Danio rerio gipc2 – GAIP c-terminus interacting protein 2

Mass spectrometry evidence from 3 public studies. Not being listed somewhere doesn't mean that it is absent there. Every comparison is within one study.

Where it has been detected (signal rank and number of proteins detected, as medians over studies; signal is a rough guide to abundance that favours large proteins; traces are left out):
* larval trunk  no. 2800 of 6800 (1 study)
* sperm  no. 2800 of 4700 (1 study)
* PAC2 cells  no. 4400 of 6400 (1 study)

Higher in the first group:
* day 28 (late stationary phase) vs day 4 (early exponential phase), in zebrafish PAC2 embryonic cell line cultured cells: 1.5-fold (n=3)